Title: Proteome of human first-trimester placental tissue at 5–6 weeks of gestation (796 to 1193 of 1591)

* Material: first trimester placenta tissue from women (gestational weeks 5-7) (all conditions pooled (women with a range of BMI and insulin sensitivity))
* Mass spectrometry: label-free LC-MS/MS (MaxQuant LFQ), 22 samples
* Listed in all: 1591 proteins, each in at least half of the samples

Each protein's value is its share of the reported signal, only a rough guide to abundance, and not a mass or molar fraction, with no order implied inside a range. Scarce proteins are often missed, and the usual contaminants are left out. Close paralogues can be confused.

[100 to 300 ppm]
* ATP-binding cassette sub-family F member 1 (ABCF1)
* 3-ketoacyl-CoA thiolase, mitochondrial (ACAA2)
* Acetyl-CoA acetyltransferase, cytosolic (ACAT2)
* Golgi resident protein GCP60 (ACBD3)
* Medium-chain acyl-CoA ligase ACSF2, mitochondrial (ACSF2)
* Alpha-adducin (ADD1)
* Adenosine kinase (ADK)
* Alpha-fetoprotein (AFP)
* Protein argonaute-2 (AGO2)
* Aminoacyl tRNA synthase complex-interacting multifunctional protein 1 (AIMP1)
* Methylmalonate-semialdehyde/malonate-semialdehyde dehydrogenase [acylating], mitochondrial (ALDH6A1)
* Angiopoietin-2 (ANGPT2)
* Annexin A7 (ANXA7)
* AP-2 complex subunit alpha-2 (AP2A2)
* Actin-related protein 2/3 complex subunit 1A (ARPC1A)
* V-type proton ATPase subunit d 1 (ATP6V0D1)
* V-type proton ATPase subunit C 1 (ATP6V1C1)
* Basal cell adhesion molecule (BCAM)
* B-cell receptor-associated protein 31 (BCAP31)
* Flavin reductase (NADPH) (BLVRB)
* eIF5-mimic protein 2 (BZW1)
* Complement C4-B (C4B)
* Cadherin-1 (CDH1)
* Complement factor B (CFB)
* Choline O-acetyltransferase (CHAT)
* CAP-Gly domain-containing linker protein 1 (CLIP1)
* Clusterin (CLU)
* COP9 signalosome complex subunit 4 (COPS4)
* Coronin-1A (CORO1A)
* Cytochrome c oxidase subunit 4 isoform 1, mitochondrial (COX4I1)
* Cytochrome c oxidase subunit 5A, mitochondrial (COX5A)
* Beta/gamma crystallin domain-containing protein 1 (CRYBG1)
* Cullin-2 (CUL2)
* CYFIP-related Rac1 interactor B (CYRIB)
* Disabled homolog 2 (DAB2)
* Decorin (DCN)
* L-xylulose reductase (DCXR)
* Dolichyl-diphosphooligosaccharide--protein glycosyltransferase 48 kDa subunit (DDOST)
* ATP-dependent RNA helicase DDX3X (DDX3X/DDX3Y)
* Protein DEK (DEK)
* ATP-dependent RNA helicase DHX15 (DHX15)
* Enoyl-CoA delta isomerase 2 (ECI2)
* Eukaryotic translation initiation factor 5 (EIF5)
* Coagulation factor XIII A chain (F13A1)
* Prothrombin (F2)
* Phenylalanine--tRNA ligase alpha subunit (FARSA)
* Filamin-C (FLNC)
* RNA-binding protein FUS (FUS)
* Glucose-6-phosphate 1-dehydrogenase (G6PD)
* Growth/differentiation factor 15 (GDF15)
* Mannose-1-phosphate guanylyltransferase catalytic subunit beta (GMPPB)
* Glyoxylate reductase/hydroxypyruvate reductase (GRHPR)
* Gasdermin-E (GSDME)
* Heterogeneous nuclear ribonucleoprotein A0 (HNRNPA0)
* Heterogeneous nuclear ribonucleoprotein D-like (HNRNPDL)
* Basement membrane-specific heparan sulfate proteoglycan core protein (HSPG2)
* Heat shock protein 105 kDa (HSPH1)
* Isoleucine--tRNA ligase, cytoplasmic (IARS1)
* Immunoglobulin kappa variable 3-20 (IGKV3-20)
* Kininogen-1 (KNG1)
* Importin subunit alpha-3 (KPNA4)
* Galectin-3-binding protein (LGALS3BP)
* Leucyl-cystinyl aminopeptidase (LNPEP)
* U6 snRNA-associated Sm-like protein LSm2 (LSM2)
* Leukotriene A-4 hydrolase (LTA4H)
* Acyl-protein thioesterase 1 (LYPLA1)
* Mitogen-activated protein kinase 1 (MAPK1)
* S-adenosylmethionine synthase isoform type-2 (MAT2A)
* Matrin-3 (MATR3)
* DNA replication licensing factor MCM2 (MCM2)
* DNA replication licensing factor MCM3 (MCM3)
* 55 kDa erythrocyte membrane protein (MPP1)
* Alpha-N-acetylgalactosaminidase (NAGA)
* Nucleosome assembly protein 1-like 4 (NAP1L4)
* Nidogen-1 (NID1)
* Pyruvate carboxylase, mitochondrial (PC)
* Programmed cell death protein 10 (PDCD10)
* Xaa-Pro dipeptidase (PEPD)
* 6-phosphogluconolactonase (PGLS)
* Prohibitin-2 (PHB2)
* Phosphatidylinositol-binding clathrin assembly protein (PICALM)
* Phosphatidylinositol transfer protein alpha isoform (PITPNA)
* Phospholipase A-2-activating protein (PLAA)
* Mitochondrial-processing peptidase subunit alpha (PMPCA)
* Mitochondrial-processing peptidase subunit beta (PMPCB)
* Prolyl endopeptidase (PREP)
* 26S proteasome non-ATPase regulatory subunit 5 (PSMD5)
* 26S proteasome non-ATPase regulatory subunit 8 (PSMD8)
* Inactive tyrosine-protein kinase 7 (PTK7)
* Parathymosin (PTMS)
* Nicotinate-nucleotide pyrophosphorylase [carboxylating] (QPRT)
* Ras-related protein Rab-21 (RAB21)
* Reticulocalbin-3 (RCN3)
* RNA-binding protein RO60 (RO60)
* Large ribosomal subunit protein uL16 (RPL10)
* Large ribosomal subunit protein uL29 (RPL35)
* Large ribosomal subunit protein eL33 (RPL35A)
* Small ribosomal subunit protein eS24 (RPS24)
* Small ribosomal subunit protein eS26 (RPS26/RPS26P11)
* RuvB-like 2 (RUVBL2)
* Sec1 family domain-containing protein 1 (SCFD1)
* Sterol carrier protein 2 (SCP2)
* Succinate dehydrogenase [ubiquinone] flavoprotein subunit, mitochondrial (SDHA)
* Protein transport protein Sec23B (SEC23B)
* Methanethiol oxidase (SELENBP1)
* U1 small nuclear ribonucleoprotein A (SNRPA)
* Signal recognition particle subunit SRP54 (SRP54)
* Signal recognition particle subunit SRP68 (SRP68)
* Signal recognition particle subunit SRP72 (SRP72)
* Syntaxin-binding protein 2 (STXBP2)
* TAR DNA-binding protein 43 (TARDBP)
* Transducin beta-like protein 2 (TBL2)
* Thyroid hormone receptor-associated protein 3 (THRAP3)
* Transmembrane emp24 domain-containing protein 10 (TMED10)
* Tumor protein D54 (TPD52L2)
* Nucleoprotein TPR (TPR)
* Transformer-2 protein homolog beta (TRA2B)
* Thiosulfate sulfurtransferase (TST)
* Tubulin alpha-1C chain (TUBA1C)
* Twinfilin-1 (TWF1)
* Thioredoxin domain-containing protein 12 (TXNDC12)
* Thymidine phosphorylase (TYMP)
* Splicing factor U2AF 65 kDa subunit (U2AF2)
* Ubiquitin carboxyl-terminal hydrolase isozyme L3 (UCHL3)
* WD repeat and FYVE domain-containing protein 1 (WDFY1)

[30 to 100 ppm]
* Alpha-1B-glycoprotein (A1BG)
* 3-ketoacyl-CoA thiolase, peroxisomal (ACAA1)
* Complex I assembly factor ACAD9, mitochondrial (ACAD9)
* Short-chain specific acyl-CoA dehydrogenase, mitochondrial (ACADS)
* Acyl-coenzyme A thioesterase 1 (ACOT1/ACOT2)
* Peroxisomal acyl-coenzyme A oxidase 1 (ACOX1)
* Disintegrin and metalloproteinase domain-containing protein 12 (ADAM12)
* Adenylosuccinate lyase (ADSL)
* Adenylosuccinate synthetase isozyme 2 (ADSS2)
* S-adenosylhomocysteine hydrolase-like protein 1 (AHCYL1)
* Adenylate kinase isoenzyme 1 (AK1)
* A-kinase anchor protein 12 (AKAP12)
* Delta-aminolevulinic acid dehydratase (ALAD)
* Aldehyde dehydrogenase family 16 member A1 (ALDH16A1)
* Acidic leucine-rich nuclear phosphoprotein 32 family member E (ANP32E)
* Annexin A11 (ANXA11)
* AP-1 complex subunit gamma-1 (AP1G1)
* AP-3 complex subunit beta-1 (AP3B1)
* AP-3 complex subunit delta-1 (AP3D1)
* Adenine phosphoribosyltransferase (APRT)
* Rho GTPase-activating protein 1 (ARHGAP1)
* AT-rich interactive domain-containing protein 3A (ARID3A)
* ADP-ribosylation factor-like protein 8B (ARL8B)
* Actin-related protein 2/3 complex subunit 3 (ARPC3)
* Actin-related protein 2/3 complex subunit 5 (ARPC5)
* Beta-arrestin-1 (ARRB1)
* Sodium/potassium-transporting ATPase subunit alpha-1 (ATP1A1)
* Sarcoplasmic/endoplasmic reticulum calcium ATPase 2 (ATP2A2)
* ATP synthase peripheral stalk subunit d, mitochondrial (ATP5PD)
* ATP synthase peripheral stalk subunit F6, mitochondrial (ATP5PF)
* ATP synthase peripheral stalk subunit OSCP, mitochondrial (ATP5PO)
* V-type proton ATPase subunit E 1 (ATP6V1E1)
* V-type proton ATPase subunit G 1 (ATP6V1G1)
* Ataxin-10 (ATXN10)
* Branched-chain-amino-acid aminotransferase, cytosolic (BCAT1)
* Multifunctional protein CAD (CAD)
* Calpain-2 catalytic subunit (CAPN2)
* Caprin-1 (CAPRIN1)
* Cell cycle and apoptosis regulator protein 2 (CCAR2)
* CDK5 regulatory subunit-associated protein 3 (CDK5RAP3)
* Chitinase domain-containing protein 1 (CHID1)
* ATP-dependent Clp protease proteolytic subunit, mitochondrial (CLPP)
* UMP-CMP kinase (CMPK1)
* CCHC-type zinc finger nucleic acid binding protein (CNBP)
* Calponin-3 (CNN3)
* Bifunctional coenzyme A synthase (COASY)
* Collagen alpha-1(XV) chain (COL15A1)
* Collagen alpha-1(XVIII) chain (COL18A1)
* COP9 signalosome complex subunit 2 (COPS2)
* COP9 signalosome complex subunit 3 (COPS3)
* COP9 signalosome complex subunit 5 (COPS5)
* Coatomer subunit zeta-1 (COPZ1)
* Oxygen-dependent coproporphyrinogen-III oxidase, mitochondrial (CPOX)
* Serine/threonine-protein phosphatase CPPED1 (CPPED1)
* Cellular retinoic acid-binding protein 2 (CRABP2)
* Carnitine O-acetyltransferase (CRAT)
* Adapter molecule crk (CRK)
* Crk-like protein (CRKL)
* Quinone oxidoreductase (CRYZ)
* Catenin delta-1 (CTNND1)
* Lysosomal protective protein (CTSA)
* Cathepsin Z (CTSZ)
* Src substrate cortactin (CTTN)
* Cullin-3 (CUL3)
* NADH-cytochrome b5 reductase 3 (CYB5R3)
* Cytoplasmic FMR1-interacting protein 1 (CYFIP1)
* Aspartate--tRNA ligase, mitochondrial (DARS2)
* Probable ATP-dependent RNA helicase DDX5 (DDX5)
* 2,4-dienoyl-CoA reductase [(3E)-enoyl-CoA-producing], mitochondrial (DECR1)
* Protein diaphanous homolog 1 (DIAPH1)
* Dynamin-1-like protein (DNM1L)
* Dynamin-2 (DNM2)
* Aspartyl aminopeptidase (DNPEP)
* Developmentally-regulated GTP-binding protein 1 (DRG1)
* Dysferlin (DYSF)
* Ethylmalonyl-CoA decarboxylase (ECHDC1)
* EF-hand domain-containing protein D2 (EFHD2)
* 116 kDa U5 small nuclear ribonucleoprotein component (EFTUD2)
* Epidermal growth factor receptor (EGFR)
* Eukaryotic translation initiation factor 1A, X-chromosomal (EIF1AX/EIF1AY)
* Eukaryotic translation initiation factor 2A (EIF2A)
* Eukaryotic translation initiation factor 2 subunit 2 (EIF2S2)
* Eukaryotic translation initiation factor 3 subunit M (EIF3M)
* Eukaryotic translation initiation factor 4H (EIF4H)
* Eukaryotic translation initiation factor 5B (EIF5B)
* Elongin-C (ELOC)
* Band 4.1-like protein 2 (EPB41L2)
* Epidermal growth factor receptor substrate 15-like 1 (EPS15L1)
* ELKS/Rab6-interacting/CAST family member 1 (ERC1)
* Erlin-2 (ERLIN2)
* Protein FAM98B (FAM98B)
* Fibrinogen alpha chain (FGA)
* Fibrinogen beta chain (FGB)
* Ras GTPase-activating protein-binding protein 1 (G3BP1)
* UDP-glucose 4-epimerase (GALE)
* 1,4-alpha-glucan-branching enzyme (GBE1)
* Glutaredoxin-3 (GLRX3)
* Glutamine synthetase (GLUL)
* Guanine nucleotide-binding protein G(I)/G(S)/G(T) subunit beta-1 (GNB1)
* Golgi phosphoprotein 3 (GOLPH3)
* COP9 signalosome complex subunit 1 (GPS1)
* Glutathione peroxidase 1 (GPX1)
* Eukaryotic peptide chain release factor GTP-binding subunit ERF3A (GSPT1)
* Glutathione S-transferase Mu 2 (GSTM2)
* GDH/6PGL endoplasmic bifunctional protein (H6PD)
* Hydroxyacyl-coenzyme A dehydrogenase, mitochondrial (HADH)
* Histidine--tRNA ligase, cytoplasmic (HARS1)
* Histone acetyltransferase type B catalytic subunit (HAT1)
* Hepatoma-derived growth factor-related protein 2 (HDGFL2)
* Non-histone chromosomal protein HMG-14 (HMGN1)
* Heterogeneous nuclear ribonucleoprotein H2 (HNRNPH2)
* 15-hydroxyprostaglandin dehydrogenase [NAD(+)] (HPGD)
* Hypoxanthine-guanine phosphoribosyltransferase (HPRT1)
* Immunoglobulin heavy constant mu (IGHM)
* Immunoglobulin kappa constant (IGKC)
* Scaffold protein ILK (ILK)
* Inverted formin-2 (INF2)
* Integrin alpha-V (ITGAV)
* Integrin beta-1 (ITGB1)
* Isovaleryl-CoA dehydrogenase, mitochondrial (IVD)
* KH domain-containing, RNA-binding, signal transduction-associated protein 1 (KHDRBS1)
* Metastasis-suppressor KiSS-1 (KISS1)
* Importin subunit alpha-1 (KPNA2)
* Kynurenine--oxoglutarate transaminase 3 (KYAT3)
* Laminin subunit alpha-5 (LAMA5)
* Glutathione S-transferase LANCL1 (LANCL1)
* Leucine-rich repeat-containing protein 47 (LRRC47)
* Leucine-rich repeat flightless-interacting protein 1 (LRRFIP1)
* Lactotransferrin (LTF)
* Mannosyl-oligosaccharide 1,2-alpha-mannosidase IC (MAN1C1)
* Mitogen-activated protein kinase 3 (MAPK3)
* MARCKS-related protein (MARCKSL1)
* Methionine--tRNA ligase, cytoplasmic (MARS1)
* DNA replication licensing factor MCM5 (MCM5)
* DNA replication licensing factor MCM7 (MCM7)
* NAD-dependent malic enzyme, mitochondrial (ME2)
* Methionine aminopeptidase 1 (METAP1)
* Methionine aminopeptidase 2 (METAP2)
* Glutathione S-transferase 3, mitochondrial (MGST3)
* Protein MIX23 (MIX23)
* DNA mismatch repair protein Msh2 (MSH2)
* Cytochrome c oxidase subunit 2 (MT-CO2)
* Myotrophin (MTPN)
* Nucleosome assembly protein 1-like 1 (NAP1L1)
* Nicotinate phosphoribosyltransferase (NAPRT)
* Nuclear cap-binding protein subunit 1 (NCBP1)
* Protein NDRG1 (NDRG1)
* Nestin (NES)
* NFU1 iron-sulfur cluster scaffold homolog, mitochondrial (NFU1)
* Na(+)/H(+) exchange regulatory cofactor NHE-RF1 (NHERF1)
* NHL repeat-containing protein 2 (NHLRC2)
* BOS complex subunit NOMO1 (NOMO1)
* Non-POU domain-containing octamer-binding protein (NONO)
* Nucleolar protein 56 (NOP56)
* Nucleolar protein 58 (NOP58)
* NPC intracellular cholesterol transporter 2 (NPC2)
* Nuclear protein localization protein 4 homolog (NPLOC4)
* RNA cytosine C(5)-methyltransferase NSUN2 (NSUN2)
* 5'-nucleotidase (NT5E)
* Nucleobindin-1 (NUCB1)
* ADP-sugar pyrophosphatase (NUDT5)
* Oxysterol-binding protein 1 (OSBP)
* Immunoglobulin alpha-2 heavy chain (P0DOX2)
* Protein kinase C and casein kinase substrate in neurons protein 2 (PACSIN2)
* Platelet-activating factor acetylhydrolase IB subunit beta (PAFAH1B1)
* Serine/threonine-protein kinase PAK 2 (PAK2)
* Alpha-parvin (PARVA)
* Propionyl-CoA carboxylase alpha chain, mitochondrial (PCCA)
* Propionyl-CoA carboxylase beta chain, mitochondrial (PCCB)
* Programmed cell death protein 5 (PDCD5)
* PDZ and LIM domain protein 5 (PDLIM5)
* Pyridoxal kinase (PDXK)
* Retrotransposon-derived protein PEG10 (PEG10)
* Phytanoyl-CoA hydroxylase-interacting protein-like (PHYHIPL)
* Presequence protease, mitochondrial (PITRM1)
* Multifunctional procollagen lysine hydroxylase and glycosyltransferase LH3 (PLOD3)
* Phosphomannomutase 2 (PMM2)
* Phosphomevalonate kinase (PMVK)
* Protein phosphatase 1G (PPM1G)
* Protein phosphatase 1 regulatory subunit 12A (PPP1R12A)
* Serine/threonine-protein phosphatase 5 (PPP5C)
* Palmitoyl-protein thioesterase 1 (PPT1)
* cAMP-dependent protein kinase type II-alpha regulatory subunit (PRKAR2A)
* Protein arginine N-methyltransferase 5 (PRMT5)
* Pre-mRNA-processing-splicing factor 8 (PRPF8)
* Prostasin (PRSS8)
* Phosphoserine aminotransferase (PSAT1)
* Pregnancy-specific beta-1-glycoprotein 2 (PSG2)
* Pregnancy-specific beta-1-glycoprotein 4 (PSG4)
* Pregnancy-specific beta-1-glycoprotein 5 (PSG5)
* 26S proteasome regulatory subunit 6B (PSMC4)
* 26S proteasome non-ATPase regulatory subunit 14 (PSMD14)
* 26S proteasome non-ATPase regulatory subunit 7 (PSMD7)
* Proteasome activator complex subunit 3 (PSME3)
* Receptor-type tyrosine-protein phosphatase F (PTPRF)
* Transcriptional regulator protein Pur-beta (PURB)
* Partner of Y14 and mago (PYM1)
* Dihydropteridine reductase (QDPR)
* UV excision repair protein RAD23 homolog A (RAD23A)
* E3 SUMO-protein ligase RanBP2 (RANBP2)
* RNA-binding protein 12 (RBM12)
* RNA-binding protein 39 (RBM39)
* Regulator of chromosome condensation (RCC1)
* Reticulocalbin-2 (RCN2)
* ATP-dependent DNA helicase Q1 (RECQL)
* Replication protein A 32 kDa subunit (RPA2)
* Ribose-5-phosphate isomerase (RPIA)
* Large ribosomal subunit protein uL15 (RPL27A)
* Large ribosomal subunit protein eL31 (RPL31)
* Large ribosomal subunit protein eL36 (RPL36)
* Regulation of nuclear pre-mRNA domain-containing protein 1B (RPRD1B)
* Small ribosomal subunit protein eS17 (RPS17)
* RNA transcription, translation and transport factor protein (RTRAF)
* Protein S100-A8 (S100A8)
* SAP domain-containing ribonucleoprotein (SARNP)
* Serine--tRNA ligase, mitochondrial (SARS2)
* Spliceosome associated factor 3, U4/U6 recycling protein (SART3)
* Ribosome maturation protein SBDS (SBDS)
* Lysosome membrane protein 2 (SCARB2)
* Protein transport protein Sec23A (SEC23A)
* Protein transport protein Sec24C (SEC24C)
* Protein transport protein Sec24D (SEC24D)
* Protein transport protein Sec61 subunit beta (SEC61B)
* Selenoprotein F (SELENOF)
* Alpha-1-antichymotrypsin (SERPINA3)
* Leukocyte elastase inhibitor (SERPINB1)
* Antithrombin-III (SERPINC1)
* Plasma protease C1 inhibitor (SERPING1)
* Splicing factor 3A subunit 1 (SF3A1)
* Splicing factor 3B subunit 1 (SF3B1)
* Small glutamine-rich tetratricopeptide repeat-containing protein alpha (SGTA)
* Adapter SH3BGRL (SH3BGRL)
* Endophilin-A2 (SH3GL1)
* Shootin-1 (SHTN1)
* ADP/ATP translocase 2 (SLC25A5)
* STE20-like serine/threonine-protein kinase (SLK)
* Structural maintenance of chromosomes protein 1A (SMC1A)
* Structural maintenance of chromosomes protein 3 (SMC3)
* U2 small nuclear ribonucleoprotein A' (SNRPA1)
* NHP2-like protein 1 (SNU13)
* Sorting nexin-6 (SNX6)
* Kunitz-type protease inhibitor 1 (SPINT1)
* Osteopontin (SPP1)
* SPRY domain-containing protein 4 (SPRYD4)
* Spermidine synthase (SRM)
* Serrate RNA effector molecule homolog (SRRT)
* Translocon-associated protein subunit delta (SSR4)
* Signal transducer and activator of transcription 1-alpha/beta (STAT1)
* Dolichyl-diphosphooligosaccharide--protein glycosyltransferase subunit STT3A (STT3A)
* Sulfite oxidase, mitochondrial (SUOX)
* FACT complex subunit SPT16 (SUPT16H)
* Surfeit locus protein 4 (SURF4)
* Nesprin-2 (SYNE2)
* Tubulin-folding cofactor B (TBCB)
* Transcription elongation factor A protein 1 (TCEA1)
* Protein TFG (TFG)
* Tissue factor pathway inhibitor (TFPI)
* THUMP domain-containing protein 1 (THUMPD1)
* Mitochondrial import inner membrane translocase subunit Tim13 (TIMM13)
* Tight junction protein 1 (TJP1)
* Transmembrane emp24 domain-containing protein 9 (TMED9)
* Translin (TSN)
* Tubulin--tyrosine ligase-like protein 12 (TTLL12)
* NEDD8-activating enzyme E1 catalytic subunit (UBA3)
* Ubiquitin-conjugating enzyme E2 D3 (UBE2D3/UBE2D2)
* Ubiquitin-fold modifier 1 (UFM1)
* Ubiquitin carboxyl-terminal hydrolase 7 (USP7)
* Ubiquitin carboxyl-terminal hydrolase 9X (USP9X)
* Synaptic vesicle membrane protein VAT-1 homolog (VAT1)
* Prefoldin subunit 3 (VBP1)
* X antigen family member 2 (XAGE2)
* Xaa-Pro aminopeptidase 1 (XPNPEP1)
* Exportin-7 (XPO7)